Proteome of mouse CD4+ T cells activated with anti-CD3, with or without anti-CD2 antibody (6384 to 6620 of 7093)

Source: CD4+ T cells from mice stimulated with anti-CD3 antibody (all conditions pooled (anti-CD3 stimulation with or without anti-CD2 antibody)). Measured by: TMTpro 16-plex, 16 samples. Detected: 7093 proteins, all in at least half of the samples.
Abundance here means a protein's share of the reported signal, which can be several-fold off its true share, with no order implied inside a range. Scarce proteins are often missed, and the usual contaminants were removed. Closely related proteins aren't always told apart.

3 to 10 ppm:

| symbol | description |
| --- | --- |
| Abca3 | Phospholipid-transporting ATPase ABCA3 |
| Abhd17a | Alpha/beta hydrolase domain-containing protein 17A |
| Adap1 | ArfGAP with dual PH domains 1 |
| Adgrg1 | Adhesion G-protein coupled receptor G1 |
| Aff1 | AF4/FMR2 family member 1 |
| Aggf1 | Angiogenic factor with G patch and FHA domains 1 |
| Alg10b | Dol-P-Glc:Glc(2)Man(9)GlcNAc(2)-PP-Dol alpha-1,2-glucosyltransferase |
| Alg14 | UDP-N-acetylglucosamine transferase subunit ALG14 |
| Ankrd26 | Ankyrin repeat domain-containing protein 26 |
| Ankrd39 | Ankyrin repeat domain-containing protein 39 |
| Ankrd40 | Ankyrin repeat domain-containing protein 40 |
| Antkmt | Adenine nucleotide translocase lysine N-methyltransferase |
| Antxr2 | Anthrax toxin receptor 2 |
| Apoe | Apolipoprotein E |
| Appl2 | DCC-interacting protein 13-beta |
| Asxl2 | Putative Polycomb group protein ASXL2 |
| Atp7a | Copper-transporting ATPase 1 |
| Atxn1l | Ataxin-1-like |
| B3gat3 | Galactosylgalactosylxylosylprotein 3-beta-glucuronosyltransferase 3 |
| Bag3 | BAG family molecular chaperone regulator 3 |
| Bcl9 | B-cell CLL/lymphoma 9 protein |
| Bet1l | BET1-like protein |
| Bhmt | Betaine--homocysteine S-methyltransferase 1 |
| Brwd1 | Bromodomain and WD repeat-containing protein 1 |
| C1galt1c1 | C1GALT1-specific chaperone 1 |
| C2cd2l | Phospholipid transfer protein C2CD2L |
| C2cd3 | C2 domain-containing protein 3 |
| Camsap2 | Calmodulin-regulated spectrin-associated protein 2 |
| Cbfa2t3 | Protein CBFA2T3 |
| Cbx7 | Chromobox protein homolog 7 |
| Ccdc88a | Girdin |
| Cchcr1 | Coiled-coil alpha-helical rod protein 1 |
| Ccnq | Cyclin-Q |
| Cd72 | B-cell differentiation antigen CD72 |
| Cdk5rap1 | Mitochondrial tRNA methylthiotransferase CDK5RAP1 |
| Cenpp | Centromere protein P |
| Cep83 | Centrosomal protein of 83 kDa |
| Cfap97 | Cilia- and flagella-associated protein 97 |
| Cklf | Chemokine-like factor |
| Cnrip1 | CB1 cannabinoid receptor-interacting protein 1 |
| Crebrf | CREB3 regulatory factor |
| Csrp2 | Cysteine and glycine-rich protein 2 |
| Ctnnd1 | Catenin delta-1 |
| Cyp2d11 | Cytochrome P450 2D11 |
| Dcxr | L-xylulose reductase |
| Dennd5a | DENN domain-containing protein 5A |
| Dipk2a | Divergent protein kinase domain 2A |
| Dop1a | Protein DOP1A |
| Dus4l | tRNA-dihydrouridine(20a/20b) synthase [NAD(P)+]-like |
| Dusp5 | Dual specificity protein phosphatase |
| Eaf1 | ELL-associated factor 1 |
| Elavl2/Elavl4 | ELAV-like protein 2 |
| Emilin1 | EMILIN-1 |
| Erich1 | Glutamate rich 1 |
| Extl2 | Exostosin-like 2 |
| Fahd1 | Oxaloacetate tautomerase FAHD1, mitochondrial |
| Fam78a | Protein FAM78A |
| Fbxl20 | F-box/LRR-repeat protein 20 |
| Fbxo30 | F-box only protein 30 |
| Fcer2 | Low affinity immunoglobulin epsilon Fc receptor |
| Fcsk | L-fucose kinase |
| Fhit | Bis(5'-adenosyl)-triphosphatase |
| Fhl2 | Four and a half LIM domains protein 2 |
| Fkrp | Ribitol 5-phosphate transferase FKRP |
| Foxk2 | Forkhead box protein K2 |
| Foxp4 | Forkhead box protein P4 |
| Fundc1 | FUN14 domain-containing protein 1 |
| Fut11 | GDP-fucose protein O-fucosyltransferase 4 |
| Gatc | Glutamyl-tRNA(Gln) amidotransferase subunit C, mitochondrial |
| Ggnbp2 | Gametogenetin-binding protein 2 |
| Ggt5 | Glutathione hydrolase 5 proenzyme |
| Gla | Alpha-galactosidase A |
| Gngt2 | Guanine nucleotide-binding protein G(I)/G(S)/G(O) subunit gamma-T2 |
| Gtpbp6 | Putative GTP-binding protein 6 |
| Haao | 3-hydroxyanthranilate 3,4-dioxygenase |
| Hax1 | HCLS1-associated protein X-1 |
| Hbp1 | HMG box-containing protein 1 |
| Hectd4 | HECT domain E3 ubiquitin protein ligase 4 |
| Heg1 | Protein HEG homolog 1 |
| Helq | Helicase POLQ-like |
| Hemgn | Hemogen |
| Hvcn1 | Voltage-gated hydrogen channel 1 |
| Ift22 | Intraflagellar transport protein 22 homolog |
| Il17ra | Interleukin-17 receptor A |
| Il2rb | Interleukin-2 receptor subunit beta |
| Il6st | Interleukin-6 receptor subunit beta |
| Itgae | Integrin alpha-E |
| Itpk1 | Inositol-tetrakisphosphate 1-kinase |
| Kat14 | Cysteine-rich protein 2-binding protein |
| Kat6b | Histone acetyltransferase KAT6B |
| Kctd9 | BTB/POZ domain-containing protein KCTD9 |
| Lbh | Protein LBH |
| Lgalsl | Galectin-related protein |
| Llgl2 | LLGL scribble cell polarity complex component 2 |
| Lrrc1 | Leucine-rich repeat-containing protein 1 |
| Lrrc20 | Leucine-rich repeat-containing protein 20 |
| Lrrc45 | Leucine-rich repeat-containing protein 45 |
| Maoa | Amine oxidase [flavin-containing] A |
| Mars2 | Methionine--tRNA ligase, mitochondrial |
| Masp1 | Mannan-binding lectin serine protease 1 |
| Mbip | MAP3K12-binding inhibitory protein 1 |
| Med13l | Mediator of RNA polymerase II transcription subunit 13-like |
| Med7 | Mediator of RNA polymerase II transcription subunit 7 |
| Mettl25 | Probable methyltransferase-like protein 25 |
| Mettl6 | tRNA N(3)-cytidine methyltransferase METTL6 |
| Mknk1 | MAP kinase-interacting serine/threonine-protein kinase 1 |
| Mknk2 | MAP kinase-interacting serine/threonine-protein kinase 2 |
| Mrnip | MRN complex-interacting protein |
| Mtrfr | Mitochondrial translation release factor in rescue |
| Mul1 | Mitochondrial ubiquitin ligase activator of NFKB 1 |
| Myc | Myc proto-oncogene protein |
| Mysm1 | Deubiquitinase MYSM1 |
| Nfkbid | NF-kappa-B inhibitor delta |
| Nkapd1 | NKAP domain containing 1 |
| Nod1 | Nucleotide-binding oligomerization domain-containing protein 1 |
| Npc1l1 | NPC1-like intracellular cholesterol transporter 1 |
| Nrgn | Neurogranin |
| Nsun4 | 5-cytosine rRNA methyltransferase NSUN4 |
| Nt5dc2 | 5'-nucleotidase domain containing 2 |
| Nthl1 | Endonuclease III-like protein 1 |
| Obsl1 | Obscurin-like protein 1 |
| Ogfod3 | 2-oxoglutarate and iron-dependent oxygenase domain-containing protein 3 |
| Orc6 | Origin recognition complex subunit 6 |
| Osbpl3 | Oxysterol-binding protein-related protein 3 |
| Parp8 | Protein mono-ADP-ribosyltransferase PARP8 |
| Pcgf1 | Polycomb group RING finger protein 1 |
| Pex13 | Peroxisomal membrane protein PEX13 |
| Phactr4 | Phosphatase and actin regulator 4 |
| Phaf1 | Phagosome assembly factor 1 |
| Pheta2 | Sesquipedalian-2 |
| Piezo1 | Piezo-type mechanosensitive ion channel component 1 |
| Pik3ca | Phosphatidylinositol 4,5-bisphosphate 3-kinase catalytic subunit alpha isoform |
| Pik3cb | Phosphatidylinositol 4,5-bisphosphate 3-kinase catalytic subunit beta isoform |
| Plekha3 | Pleckstrin homology domain-containing family A member 3 |
| Plekhj1 | Pleckstrin homology domain-containing family J member 1 |
| Plekhm1 | Pleckstrin homology domain-containing family M member 1 |
| Polr3h | DNA-directed RNA polymerase III subunit RPC8 |
| Pop5 | Ribonuclease P/MRP protein subunit POP5 |
| Ppfibp1 | Liprin-beta-1 |
| Prkar2b | cAMP-dependent protein kinase type II-beta regulatory subunit |
| Prorp | Mitochondrial ribonuclease P catalytic subunit |
| Prpf40b | Pre-mRNA-processing factor 40 homolog B |
| Prxl2b | Prostamide/prostaglandin F synthase |
| Pten | Phosphatidylinositol 3,4,5-trisphosphate 3-phosphatase and dual-specificity protein phosphatase PTEN |
| Ptgs1 | Prostaglandin G/H synthase 1 |
| Pwwp2a | PWWP domain-containing protein 2A |
| Pygo2 | Pygopus 2 |
| R3hdm2 | R3H domain-containing protein 2 |
| Rab44 | Ras-related protein Rab-44 |
| Rad1 | Cell cycle checkpoint protein RAD1 |
| Ralgapa2 | Ral GTPase-activating protein subunit alpha-2 |
| Rapgef2 | Rap guanine nucleotide exchange factor 2 |
| Rassf4 | Ras association domain-containing protein 4 |
| Rbbp8 | DNA endonuclease RBBP8 |
| Rbsn | Rabenosyn-5 |
| Reep3 | Receptor expression-enhancing protein 3 |
| Rgp1 | RAB6A-GEF complex partner protein 2 |
| Rhbdd2 | Rhomboid domain-containing protein 2 |
| Rnf135 | E3 ubiquitin-protein ligase RNF135 |
| Rnf166 | E3 ubiquitin-protein ligase RNF166 |
| Rnf6 | E3 ubiquitin-protein ligase RNF6 |
| Rrm2b | Ribonucleoside-diphosphate reductase subunit M2 B |
| Sclt1 | Sodium channel and clathrin linker 1 |
| Scn8a | Sodium channel protein type 8 subunit alpha |
| Scyl3 | Protein-associating with the carboxyl-terminal domain of ezrin |
| Secisbp2l | Selenocysteine insertion sequence-binding protein 2-like |
| Serpinb5 | Serpin B5 |
| Sgk3 | Serine/threonine-protein kinase Sgk3 |
| Sirpa | Tyrosine-protein phosphatase non-receptor type substrate 1 |
| Siva1 | Apoptosis regulatory protein Siva |
| Ska3 | SKA complex subunit 3 |
| Slc16a3 | Monocarboxylate transporter 4 |
| Slc30a6 | Zinc transporter 6 |
| Slc35f2 | Solute carrier family 35 member F2 |
| Slc35f6 | Solute carrier family 35 member F6 |
| Slc39a4 | Zinc transporter ZIP4 |
| Slc9a8 | Sodium/hydrogen exchanger 8 |
| Smurf2 | E3 ubiquitin-protein ligase SMURF2 |
| Sorbs1 | Sorbin and SH3 domain-containing protein 1 |
| Spata2 | Spermatogenesis-associated protein 2 |
| Spry1 | Protein sprouty homolog 1 |
| Srek1ip1 | Protein SREK1IP1 |
| Ss18l2 | SS18-like protein 2 |
| St14 | Suppressor of tumorigenicity 14 protein homolog |
| Steap3 | Metalloreductase STEAP3 |
| Stxbp1 | Syntaxin-binding protein 1 |
| Sumf1 | Formylglycine-generating enzyme |
| Tab2 | TGF-beta-activated kinase 1 and MAP3K7-binding protein 2 |
| Tacc2 | Transforming acidic coiled-coil-containing protein 2 |
| Taf1a | TATA box-binding protein-associated factor RNA polymerase I subunit A |
| Taf4b | Transcription initiation factor TFIID subunit 4B |
| Tanc1 | Protein TANC1 |
| Tango2 | Transport and Golgi organization 2 homolog |
| Tarbp2 | RISC-loading complex subunit TARBP2 |
| Tbc1d23 | TBC1 domain family member 23 |
| Tcf12 | Transcription factor 12 |
| Tec | Tyrosine-protein kinase Tec |
| Ticam1 | TIR domain-containing adapter molecule 1 |
| Tmem106b | Transmembrane protein 106B |
| Tmem186 | Transmembrane protein 186 |
| Tmub2 | Transmembrane and ubiquitin-like domain-containing protein 2 |
| Tnfrsf14 | Tumor necrosis factor receptor superfamily, member 14 (herpesvirus entry mediator) |
| Tnfrsf8 | Tumor necrosis factor receptor superfamily member 8 |
| Tprn | Taperin |
| Trdmt1 | tRNA (cytosine(38)-C(5))-methyltransferase |
| Trio | Triple functional domain protein |
| Tsr2 | Pre-rRNA-processing protein TSR2 homolog |
| Ttc13 | Tetratricopeptide repeat domain 13 |
| Ttc3 | E3 ubiquitin-protein ligase TTC3 |
| Txndc15 | Thioredoxin domain-containing protein 15 |
| Ubac1 | Ubiquitin-associated domain-containing protein 1 |
| Ubxn2a | UBX domain-containing protein 2A |
| Unc93b1 | Protein unc-93 homolog B1 |
| Upp1 | Uridine phosphorylase 1 |
| Usp11 | Ubiquitin carboxyl-terminal hydrolase 11 |
| Uxs1 | UDP-glucuronic acid decarboxylase 1 |
| Vcpkmt | Protein N-lysine methyltransferase METTL21D |
| Wdfy2 | WD repeat and FYVE domain-containing protein 2 |
| Wdr90 | WD repeat-containing protein 90 |
| Wrn | Bifunctional 3'-5' exonuclease/ATP-dependent helicase WRN |
| Xpr1 | Solute carrier family 53 member 1 |
| Yju2b | Probable splicing factor YJU2B |
| Yod1 | Ubiquitin thioesterase OTU1 |
| Yrdc | Threonylcarbamoyl-AMP synthase |
| Zbtb12 | Zinc finger and BTB domain containing 12 |
| Zc3h6 | Zinc finger CCCH domain-containing protein 6 |
| Zdhhc17 | Palmitoyltransferase ZDHHC17 |
| Zdhhc6 | Palmitoyltransferase ZDHHC6 |
| Zfhx3 | Zinc finger homeobox protein 3 |
| Zfp597 | Zinc finger protein 597 |
| Zfp64 | Zinc finger protein 64 |
| Zfp831 | Zinc finger protein 831 |
| Zkscan3 | Zinc finger protein with KRAB and SCAN domains 3 |
| Znf513 | Zinc finger protein 513 |
| Znf609 | Zinc finger protein 609 |
| Znhit3 | Zinc finger HIT domain-containing protein 3 |
| Zscan26 | Zinc finger and SCAN domain-containing protein 26 |